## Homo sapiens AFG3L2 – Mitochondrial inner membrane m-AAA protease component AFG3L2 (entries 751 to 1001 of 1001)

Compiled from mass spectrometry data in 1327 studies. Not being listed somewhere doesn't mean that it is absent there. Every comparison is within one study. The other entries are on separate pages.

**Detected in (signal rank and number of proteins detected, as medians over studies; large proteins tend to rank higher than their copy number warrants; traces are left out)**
SeAx cells [#2400 of 3500 (1 study)]
colon cancer cells [#3100 of 6100 (1 study)]
stratum corneum [#2400 of 3500 (1 study)]
articular chondrocytes [#3500 of 7200 (1 study)]
monocyte-derived mature dendritic cells (Homo sapiens with Human alphaherpesvirus 2) [#2600 of 3900 (1 study)]
carotid atherosclerotic plaque [#2800 of 4400 (1 study)]
neutrophils [#3400 of 5000 (1 study)]

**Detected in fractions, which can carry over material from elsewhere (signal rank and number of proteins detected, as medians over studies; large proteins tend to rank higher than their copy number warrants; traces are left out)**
HCT116 cells, mitochondria [#48 of 1900 (2 studies, 48 to 49)]
PC-3 cells, membranes [#83 of 4600 (1 study)]
U2OS cells, mitochondria [#59 of 2100 (1 study)]
NCI-H358 tumoroids, extracellular matrix extract [#69 of 2500 (1 study)]
cerebral cortex, synaptoneurosomes [#130 of 5400 (1 study)]
K562 cells, mitochondria [#120 of 3100 (1 study)]
metastatic melanoma tissue, extracellular vesicles [#200 of 6000 (1 study)]
Caco-2 cells, membranes [#130 of 2600 (1 study)]
K562 cells, SMA-resistant membranes [#69 of 710 (1 study)]
MOLM-13 cells, mitochondria [#140 of 2100 (1 study)]
SH-SY5Y cells, mitochondria [#170 of 3000 (1 study)]
HEK293 cells, mitochondria [#190 of 3100 (6 studies, 160 to 740)]
NCI-H358 cells in decellularized lung scaffold, extracellular matrix extract (Homo sapiens with Rattus norvegicus) [#190 of 3000 (1 study)]
myeloma cell lines, cell surface [#100 of 850 (1 study)]
Huh7 cells, cytoplasm [#270 of 5700 (1 study)]
retinal pigment epithelium, mitochondria-enriched fraction [#240 of 4100 (1 study)]
SK-BR-3 cells, membranes [#200 of 2500 (1 study)]
kidney tubulointerstitium, cellular fraction [#190 of 2000 (1 study)]
K562 cells, NP-40-soluble fraction [#330 of 5400 (1 study)]
spinal cord, synaptoneurosomes [#350 of 5500 (1 study)]
lung adenocarcinoma cell lines, membranes [#230 of 2200 (1 study)]
K562 cells, mitochondria insoluble fraction [#280 of 2700 (1 study)]
substantia nigra, synaptosomes [#180 of 1100 (1 study)]
glioblastoma cells, mitochondria-associated membranes [#470 of 7500 (1 study)]
glomerulus, cellular fraction [#260 of 2300 (1 study)]
retina, RIPA buffer extract [#380 of 4600 (1 study)]
SHEP21N cells, membranes [#320 of 3200 (1 study)]
MIA PaCa-2 cells, cell surface [#210 of 1300 (1 study)]
fibroblasts, organelles [#490 of 6700 (1 study)]
retina, lysis buffer extract [#400 of 4400 (1 study)]
LNCaP cells, extracellular vesicles [#380 of 3800 (1 study)]
HL-60 cells, SMA-resistant membranes [#230 of 1400 (1 study)]
skeletal muscle, mitochondria-enriched fraction [#200 of 1100 (1 study)]
BEL-1 cells, cell surface [#300 of 2300 (1 study)]
MCF7 cells, membrane and organelle fraction [#270 of 1800 (1 study)]
HEK293T cells, mitochondria [#330 of 2800 (3 studies, 310 to 730)]
iPSC-derived cortical neurons, insoluble fraction [#390 of 3200 (1 study)]
HAP1 cells, mitochondria [#360 of 2700 (1 study)]
fibroblasts, organelles (Homo sapiens with Murine respirovirus) [#570 of 6700 (1 study)]
HepG2 cells, mitochondria [#290 of 1700 (1 study)]
angular gyrus, Sarkosyl-soluble fraction [#460 of 4000 (1 study)]
ARH-77 cells, cell surface [#360 of 2500 (1 study)]
brain, sarkosyl-insoluble fraction [#380 of 2500 (1 study)]
L363 cells, cell surface [#420 of 3000 (1 study)]
adipocytes, mitochondria [#360 of 2000 (1 study)]
fetal cortex cerebroids, insoluble extracellular matrix fraction [#400 of 2500 (1 study)]
RPE1 cells, chromatin [#560 of 4600 (1 study)]
induced pluripotent stem cells, mitochondria-enriched membranes [#480 of 3300 (1 study)]
LAPC-4 cells, extracellular vesicles [#620 of 5600 (1 study)]
RPMI 8226 cells, cell surface [#450 of 2900 (2 studies, 370 to 540)]
RS4;11 cells, cell surface [#440 of 2600 (1 study)]
BV-173 cells, cell surface [#420 of 2500 (1 study)]
MDA-MB-231 cells, mitochondria [#420 of 2100 (1 study)]
AMO-1 cells, cell surface [#480 of 2600 (3 studies, 320 to 500)]
MCF-12F cells, mitochondria [#430 of 2100 (1 study)]
KOPN-8 cells, cell surface [#440 of 2100 (1 study)]
HEK293T cells, gel filtration complex fractions [#380 of 1500 (1 study)]
cerebral cortex, sarkosyl-insoluble fraction [#410 of 1800 (1 study)]
SH-SY5Y cells, cell surface [#460 of 2300 (1 study)]
EBV B lymphoblastoid cells, cell surface [#510 of 2700 (1 study)]
fibroblasts, nucleus [#790 of 6600 (1 study)]
liver, low-speed pellet [#590 of 3600 (1 study)]
fibroblasts, nucleus (Homo sapiens with Murine respirovirus) [#830 of 6600 (1 study)]
SUP-B15 cells, cell surface [#500 of 2300 (1 study)]
pancreatic stellate cells, cell surface [#430 of 1800 (1 study)]
NCCIT cells, membranes [#600 of 3400 (1 study)]
liver, microsomes [#640 of 3800 (1 study)]
MIA PaCa-2 cells, membranes [#500 of 2300 (1 study)]
HEK293 cells, nucleoplasm [#620 of 3400 (1 study)]
KG-1a cells, SMA-resistant membranes [#550 of 2700 (1 study)]
PC-3 cells, extracellular vesicles [#650 of 3600 (1 study)]
kidney organoids, cellular fraction [#700 of 4100 (1 study)]
Huh7 cells, nucleus [#710 of 4200 (1 study)]
HEK293 cells, soluble fraction [#720 of 4300 (1 study)]
SEM cells, cell surface [#550 of 2400 (1 study)]
K562 cells, mitochondria soluble fraction [#530 of 2200 (1 study)]
IMR-5 cells, plasma membrane [#760 of 4500 (1 study)]
plasma cells, cell surface [#670 of 3500 (1 study)]
angular gyrus, sarkosyl-insoluble fraction [#990 of 7500 (1 study)]
HCT116 cells, membranes [#640 of 3100 (2 studies, 200 to 1100)]
U2OS cells, mitochondria-enriched membranes [#720 of 3900 (1 study)]
TOM-1 cells, cell surface [#580 of 2300 (1 study)]
pancreatic cancer cell lines, nucleus [#640 of 2800 (1 study)]
Kelly cells, plasma membrane [#700 of 3400 (1 study)]
DOK cells, migrasomes [#580 of 2300 (1 study)]
T47D cells, mitochondria [#560 of 2100 (1 study)]
HCT116 cells, nucleus [#700 of 3100 (4 studies, 550 to 910)]
brain white matter, myelin [#880 of 4600 (1 study)]
HBEC34-KT cells, culture medium [#930 of 5000 (1 study)]
fibroblasts, mitochondria [#630 of 2300 (1 study)]
rhabdomyosarcoma cells, membranes [#900 of 4500 (1 study)]
REH cells, cell surface [#640 of 2300 (1 study)]
U2OS cells, mitochondrial membranes [#830 of 3600 (1 study)]
PNT2 cells, membranes [#780 of 3000 (1 study)]
16HBE14o- cells, microvesicles [#880 of 3800 (1 study)]
HEK293T cells, REEP5-positive ER membrane vesicles [#860 of 3700 (1 study)]
K562 cells, lysosomes [#880 of 3700 (1 study)]
cerebral cortex, microvessels [#1100 of 6100 (1 study)]
BLaER1 cells, chromatin [#1000 of 4800 (1 study)]
HEK293T cells, microsomes [#1200 of 6400 (1 study)]
U2OS cells, nucleus [#850 of 3100 (1 study)]
engineered vascular tissue, ECM-enriched extract (guanidine) [#1400 of 7800 (1 study)]
engineered vascular tissue, soluble extract [#1400 of 8100 (1 study)]
HEK293F cells, microsomes [#950 of 3500 (1 study)]
bronchial epithelial cells, mucus [#1000 of 4000 (1 study)]
SK-N-BE(2)-C cells, plasma membrane [#1200 of 4900 (1 study)]
kidney organoids, extracellular matrix [#1000 of 3500 (1 study)]
hippocampus, RIPA buffer extract [#1100 of 4200 (1 study)]
HEK293 cells, chromatin [#1300 of 4500 (1 study)]
neuroblastoma xenograft, plasma membrane [#1300 of 4500 (1 study)]
MDA-MB-231 cells, nucleus [#1400 of 4600 (1 study)]
foreskin fibroblasts, cytoplasm [#1700 of 5900 (1 study)]
A549 cells, late endosomes (Homo sapiens with Influenza A virus) [#2000 of 7200 (1 study)]

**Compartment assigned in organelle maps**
mitochondrion [U2OS cells, NCI-H1568 cells, NCI-H1975 cells, NCI-H2009 cells, NCI-H727 cells, Flp-In 293 cells, MRC-5 cells, fibroblasts, HFFF2 cells, HEK293 cells, THP-1 cells, iNeurons, iPSC-CMs, CFBE41o- cells, A549 cells]

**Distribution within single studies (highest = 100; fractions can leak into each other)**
HCC1187 cells 100, SK-BR-3 cells 90, HCC1937 cells 73, LCC2 cells 72, down to MCF7 cells 57
HCC2157 cells 100, HCC1599 cells 83, MDA-MB-468 cells 80, MDA-MB-453 cells 68, down to SUM185PE cells 57
hepatocytes 100, Kupffer cells 40, hepatic stellate cells 20, liver sinusoidal endothelial cells 11
BEL-1 cells cell surface 100, RS4;11 cells cell surface 74, BV-173 cells cell surface 64, EBV B lymphoblastoid cells cell surface 62, down to REH cells cell surface 38
HL-60 cells 100, MM1 cells 53, ME-1 cells 52, Kasumi-1 cells 48, down to UT-7 cells 18
MHH-CALL-2 cells 100, NALM-16 cells 96, LC4-1 cells 83, COG-LL-402h cells 82, down to RPMI-8402 cells 45
Caco-2 cells membranes 100, SK-BR-3 cells membranes 59, PNT2 cells membranes 19
fractions of trophectoderm stem cells: nanovesicles 100, whole 21
SNU-182 cells 100, HepG2 cells 64, HuH-1 cells 61, PLC/PRF/5 cells 60, down to Hep3B cells 34
K562 cells 100, SK-MEL-2 cells 87, A431 cells 79, BLM cells 68, down to SK-MEL-147 cells 45
Panc 10.05 cells 100, HPAC cells 84, MIA PaCa-2 cells 73, AsPC-1 cells 71, down to SW1990 cells 32
LNCaP cells 100, HepG2 cells 46, K562 cells 39, RKO cells 38, down to HEK293 cells 20
SNU-182 cells 100, PH5CM-LTb1 cells 76, HepG2 cells 64, HuH-1 cells 62, down to Hep3B cells 34
astrocytes 100, GIN8 cells 69, GIN28 cells 68, GIN31 cells 47
astrocytes membranes 100, GIN8 cells membranes 69, GIN28 cells membranes 61, GIN31 cells membranes 40
gastric tumor tissue 100, gastric tumor tissue immune cells 27, gastric tumor stroma 23
K562 cells 100, NOMO-1 cells 75, MOLM-16 cells 41
MCF10A cells 100, BT-549 cells 30, MDA-MB-231 cells 26
fractions of MDA-MB-231 cells: motile vesicles 100, blebbisomes 92, large extracellular vesicles 23, small extracellular vesicles 2

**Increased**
HIV-1 and SARS-CoV-2 co-infection vs mock [primary human brain astrocytes cultured from healthy cortical tissue]: 1.4x (n=3)
adipogenic differentiation (14 days) vs undifferentiated [human bone marrow-derived mesenchymal stromal cells expanded in culture]: 3.2x (n=5)
cortical organoids (IDMA medium) vs undifferentiated iPSCs [10-week cortical organoids differentiated from human induced pluripotent stem cells vs human induced pluripotent stem cells (UCLiOO017-A-1 line)]: 1.6x (n=3)
cortical organoids (BrainPhys medium) vs undifferentiated iPSCs [10-week cortical organoids differentiated from human induced pluripotent stem cells vs human induced pluripotent stem cells (UCLiOO017-A-1 line)]: 2.1x (n=3)
30 days of differentiation vs undifferentiated stem cells [human neocortex-derived neuroepithelial stem cell cultures]: 2.1x (n=3)
60 days of differentiation vs undifferentiated stem cells [human neocortex-derived neuroepithelial stem cell cultures]: 3x (n=3)
90 days of differentiation vs undifferentiated stem cells [human neocortex-derived neuroepithelial stem cell cultures]: 2.8x (n=3)
120 days of differentiation vs undifferentiated stem cells [human neocortex-derived neuroepithelial stem cell cultures]: 2.8x (n=2)
rosiglitazone vs solvent control [adipocytes differentiated in culture from stromal vascular fraction cells of human subcutaneous adipose tissue]: 3.2x (n=7)
invasive carcinoma vs FOXJ1-negative epithelium [laser-microdissected epithelial cells from human fallopian tube lesions and high-grade serous carcinoma]: 1.5x (n=6)
gefitinib-resistant HCC827/GR vs parental HCC827 [human HCC827 lung adenocarcinoma cells]: 1.6x (n=3)
BRG1 knockout after 8 months vs early time point [human HCT116 colorectal cancer cells]: 1.9x (n=2)
doxycycline-induced wild-type AFG3L2 vs uninduced (DMSO) [human HEK cells with inducible His-tagged AFG3L2]: 9.1x (n=5)
doxycycline-induced AFG3L2 E408Q vs uninduced (DMSO) [human HEK cells with inducible His-tagged AFG3L2]: 7.3x (n=5)
HCMV infection (72 h) vs mock, in wild-type cells [human HFF-1 foreskin fibroblasts]: 1.5x (n=4)
narciclasine (24 h) vs DMSO [human HMC3 microglial cells]: 1.8x (n=3)
Torin2 (24 h) vs DMSO [human HMC3 microglial cells]: 1.9x (n=3)
LYN knockout vs wild type [secreted proteins in serum-free conditioned medium of human HS-5 bone marrow stromal cells]: quantified only in LYN KO (n=3)
MERS-CoV infection (24 h) vs mock [human Huh7 hepatoma cells]: 1.3x (n=3)
Ngn2-induced neurons (18 days) vs hiPSCs [human hiPSC-derived Ngn2-induced neurons vs human hiPSCs]: 1.6x (n=2)
Torin vs untreated, in quintuple ER-phagy receptor knockout [day-12 induced neurons derived from human H9 embryonic stem cells]: 1.5x (n=3)
day 40 neurons vs undifferentiated iPSCs [human iPSC-derived NGN2-induced glial-free excitatory neurons (igNeurons) differentiated from iPSCs]: 1.6x (n=3)
day 14 of neuronal induction vs undifferentiated iPSCs [human iPSC-derived cells carrying doxycycline-inducible NGN2, cultured feeder-free]: 1.5x (n=3)
iPSC 201B7 vs parental dermal fibroblasts [human induced pluripotent stem cells 201B7 vs human dermal fibroblasts HDF1388 in culture]: 1.7x (n=3)
aneurysm tissue without thrombus vs control aorta [infrarenal abdominal aorta tissue from human adults]: 1.8x (n=5)
day 60 vs day 5 of maturation, wild type [human iPSC-derived cardiomyocytes]: 6x (n=3)
day 60 vs day 5 of maturation, cTnC D65A mutant [human iPSC-derived cardiomyocytes]: 3.1x (n=3)
day 7 of differentiation vs day 0 iPSCs [human Ff-I01 iPSCs differentiated into hepatocyte-like cells in 2D culture]: 1.7x (n=3)
day 9 of differentiation vs day 0 iPSCs [human Ff-I01 iPSCs differentiated into hepatocyte-like cells in 2D culture]: 1.5x (n=3)
day 11 of differentiation vs day 0 iPSCs [human Ff-I01 iPSCs differentiated into hepatocyte-like cells in 2D culture]: 1.8x (n=3)
day 13 of differentiation vs day 0 iPSCs [human Ff-I01 iPSCs differentiated into hepatocyte-like cells in 2D culture]: 2x (n=3); this study has 2 more such comparisons
apical-out suspension culture vs Matrigel culture, both in differentiation medium for 6 days [human jejunal enteroids derived from adult stem cells]: 1.8x (n=4)
PMA vs untreated, in SNORD91A-inactivated cells [human K562 cells with SNORD91A gene inactivated]: 1.6x (n=4)
chromophobe renal cell carcinoma tumour vs adjacent healthy kidney tissue [adjacent non-tumour kidney tissue from patients with chromophobe renal cell carcinoma]: 1.7x (n=10)
hypoxia (1% O2, 48 h) vs normoxia at day 20 [iPSC-derived kidney organoids at day 20 of differentiation]: 1.6x (n=4)
differentiation day 2 (48 h) vs proliferating myoblasts (day -1) [immortalized human KM155C25 skeletal muscle satellite cells]: 1.4x (n=3)
differentiation day 3 (72 h) vs proliferating myoblasts (day -1) [immortalized human KM155C25 skeletal muscle satellite cells]: 1.4x (n=3)
differentiation day 4 (96 h) vs proliferating myoblasts (day -1) [immortalized human KM155C25 skeletal muscle satellite cells]: 1.4x (n=3)
LNCaP prostate cancer cells vs benign RWPE-1 cells, both in MEM [human LNCaP prostate cancer cells vs human RWPE-1 benign prostate epithelial cells]: 1.7x (n=3)
palbociclib (7 days) vs DMSO, in serum-containing medium [human MDA-MB-231 breast cancer cells]: 1.3x (n=2)
palbociclib (7 days) vs DMSO, serum-free medium for the last 24 h [human MDA-MB-231 breast cancer cells]: 1.4x (n=3)
JPH203 vs untreated [human MIA PaCa-2 pancreatic cancer cells]: 1.3x (n=3)
E14 (1 µM, 18 h) vs DMSO [human MM.1S multiple myeloma cells]: 2.1x (n=4)
day 10 vs day 1 of differentiation, with IGF1 [primary human myotubes differentiated in culture from skeletal muscle myoblasts in serum-free medium]: 1.6x (n=4)
RMC-7977 (168 h) vs DMSO [human PANC-1 pancreatic cancer cells]: 1.5x (n=3)
P3H1 siRNA vs control siRNA [human PANC-1 pancreatic cancer cells]: 1.7x (n=3)
day 59 duct-like organoids vs day 13 pancreatic progenitors [pancreatic cells differentiated in vitro from human embryonic stem cell line HUES8]: 1.4x (n=3)
500 nM brequinar (7 days) vs DMSO [human PaTu-8902 pancreatic cancer cells]: 1.4x (n=3)
5 uM brequinar (7 days) vs DMSO [human PaTu-8902 pancreatic cancer cells]: 1.5x (n=3)
retinoic acid in 10% FBS for 6 days vs undifferentiated [human SH-SY5Y neuroblastoma cells]: 1.5x (n=3)
FB23-2 (8 µM, 24 h) vs DMSO [patient-derived SU-DIPGXIII diffuse midline glioma cells]: 2.3x (n=3)
MZ1-resistant vs parental [human SUM159 breast cancer cells]: 1.6x (n=4)
chronic vs acute stimulation at day 8 [in vitro stimulated primary human T cells]: 1.6x (n=3)
MVA infection (12 h) vs mock-infected (12 h) [PMA-differentiated human THP-1 macrophages]: 1.4x (n=2)
PMA-differentiated M0 macrophages vs undifferentiated THP-1 monocytes [PMA-differentiated human THP-1 macrophages vs human THP-1 cells]: 2.2x (n=3)
TBXT-inhibiting DARPin D4 vs control DARPin E3_5, both with non-targeting sgRNA [human UM-Chor1 chordoma cells expressing Cas9]: 1.6x (n=3)
TBXT-inhibiting DARPin D4 vs control DARPin E3_5, both with IGFBP3 knockout [human UM-Chor1 chordoma cells expressing Cas9]: 1.6x (n=3)

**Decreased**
Crohn's disease affected area vs control [ascending colon biopsies from pediatric patients]: 1.8x (n=32)
ulcerative colitis affected area vs control [ascending colon biopsies from pediatric patients]: 2.5x (n=30)
Crohn's disease affected area vs non-affected area [ascending colon biopsies from pediatric patients]: 2x (n=32)
BT-549 triple-negative breast cancer cells vs non-tumorigenic MCF-10A cells [human BT-549 breast cancer cells vs human MCF-10A breast epithelial cells]: 3.2x (n=9)
hESC-macrophage engraftment vs no macrophages, day 3 [engineered cardiac microtissues from human embryonic stem cell-derived cardiomyocytes and fibroblasts]: 1.5x (n=7)
day 25 vs day 0 of differentiation [human cerebral organoids derived from stem cells]: 1.4x (n=4)
day 43 vs day 0 of differentiation [human cerebral organoids derived from stem cells]: 1.5x (n=4)
day 70 vs day 0 of differentiation [human cerebral organoids derived from stem cells]: 1.7x (n=4)
day 120 vs day 0 of differentiation [human cerebral organoids derived from stem cells]: 1.8x (n=4)
colorectal cancer vs adenoma [colorectal carcinoma tissue vs colorectal adenoma tissue]: 1.8x (n=30)
embryoid bodies vs iPSCs [embryoid bodies differentiated from human hi12 iPSCs vs human hi12 induced pluripotent stem cells]: 1.4x (n=3)
UVA irradiation (7 days) vs unirradiated [primary normal human epidermal keratinocytes (NHEK) expanded in culture]: quantified only in control 7 d (n=3)
Barrett's esophagus vs normal esophagus [esophageal biopsies from humans]: 16x (n=5)
GTPBP8 knockout vs wild type [mitochondria isolated from human HEK293 cells]: 1.7x (n=3)
MLN4924 vs DMSO in complete medium [human HEK293T cells]: 2.7x (n=4)
MLN4924 vs DMSO in cysteine-free medium [human HEK293T cells]: 2.4x (n=4)
25 µM mitragynine (24 h) vs DMSO vehicle [human HT-29 colorectal adenocarcinoma cells]: 1.7x (n=5)
hydrogen peroxide (2 h, lysed 24 h later) vs untreated [proliferative early-passage human IMR90 lung fibroblasts]: 1.6x (n=3)
chronic BRAF-inhibitor resistant vs parental, both DMSO-treated [human K029A melanoma cells]: 1.9x (n=3)
MYLIP knockdown vs non-targeting control [lysosomes isolated by Lyso-IP from human K562 CRISPRi cells (total lysosomal extract)]: 1.3x (n=3)
day 34 vs day 22 of differentiation [kidney organoids differentiated from human induced pluripotent stem cells]: 1.6x (n=3)
hepatocellular carcinoma tumor vs adjacent non-tumor tissue [liver tissue from patients with hepatocellular carcinoma]: 1.7x (n=124)
TGF-β1 (10 days) vs untreated [human MCF10A cells]: 1.3x (n=2)
TR-57 (150 nM, 48 h) vs DMSO vehicle [human MDA-MB-231 triple-negative breast cancer cells]: 1.8x (n=11)
MDA-MB-231 triple-negative breast cancer cells vs non-tumorigenic MCF-10A cells [human MDA-MB-231 breast cancer cells vs human MCF-10A breast epithelial cells]: 3.7x (n=9)
formalin-fixed paraffin-embedded vs fresh frozen preservation [WHO grade I meningioma tumour tissue from patients]: 1.9x (n=8)
pancreatoblastoma vs normal [formalin-fixed paraffin-embedded pancreas tissue from people]: 1.7x (n=9)
palbociclib alone (enlarged) vs palbociclib plus Torin1 for 6 days [human RPE1 cells arrested in G1 with palbociclib]: 1.3x (n=3)
periprosthetic joint infection vs non-infectious arthroplasty failure [sonicate fluid from arthroplasty components removed at revision surgery from people]: 4x (n=24)
reconditioning with whole blood vs decellularized [tissue-engineered human veins]: 1.4x (n=15)

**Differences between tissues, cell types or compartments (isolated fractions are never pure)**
density fraction 7 (mitochondria-enriched EVs) vs fraction 4 (endo-lysosomal-enriched EVs) [extracellular vesicles isolated by density gradient from postmortem brain tissue of individuals with Alzheimer's disease]: 3.4x higher (n=8)
density fraction 8 vs fraction 1 [extracellular vesicles isolated by density gradient from postmortem brain tissue of individuals with Alzheimer's disease]: 3.8x higher (n=5)
immune-enriched vs tumor-enriched cellular neighborhood [archival FFPE triple-negative breast cancer tissue, laser-microdissected cellular neighborhoods]: 2.6x lower (n=4)
membrane/organelle fraction vs cytosol, resting cells [Homo sapiens CD4+ T cells]: 4.8x higher (n=3)
nucleus vs cytoplasm in mock-infected cells [Homo sapiens cultured cells]: 2x lower (n=4)
epithelium overlying fibroblastic foci vs IPF alveoli [laser-capture microdissected formalin-fixed lung tissue from humans]: 2.2x higher (n=11)
fibroblasts vs embryonic stem cells [Homo sapiens]: 2.2x lower (n=3)
tumor cell regions vs cancer-associated fibroblast regions [Homo sapiens]: 4.3x higher (n=3)
nuclear fraction vs cytoplasmic fraction [Homo sapiens HEK293F cells]: 2.2x higher (n=4)
microsomes vs cell lysate [human HEK293T cells expressing cleavable epitope-tagged REEP5]: 1.5x lower (n=3)
microsomes vs cell lysate [human HEK293T cells expressing cleavable epitope-tagged SEC61b]: 1.8x lower (n=3)
hepatic stellate cells vs hepatocytes [Homo sapiens]: 4.7x lower (n=3)
hiPS cells vs HEK293 cells, both carrying inducible KRAB-dCas9 [Homo sapiens]: 1.6x higher (n=3)
left atrium vs left ventricle [human heart tissue biopsies from patients undergoing mitral valve surgery]: 2.2x lower (n=3)
liver sinusoidal endothelial cells vs hepatocytes [Homo sapiens]: 8.4x lower (n=3)
blood vessels vs alveoli [laser-microdissected formalin-fixed paraffin-embedded lung sections from people with idiopathic pulmonary fibrosis]: 2.3x higher (n=3)
MoVes vs small EVs [extracellular vesicles from human MDA-MB-231 breast cancer cells]: 45x higher (n=3)
nucleus vs whole cell input [human neural stem cells]: 2x lower (n=4)
nucleus vs cytosol [human neural stem cells]: 1.8x lower (n=4)
hSYN1::dTomato+ neurons vs SOX2::EGFP+ progenitors at day 90 [Homo sapiens]: 1.5x higher (n=3)
hSYN1::dTomato+ neurons vs SOX2::EGFP+ progenitors at day 120 [Homo sapiens]: 1.3x higher (n=3)
stroma vs tumor epithelium [Homo sapiens]: 5.9x lower (n=15)
PC3 vs 22RV1 cells, both vehicle controls in full medium [Homo sapiens]: 3.1x higher (n=2)
white matter vs cortex in control brain [laser-microdissected formalin-fixed post-mortem human brain tissue]: 2.6x lower (n=3)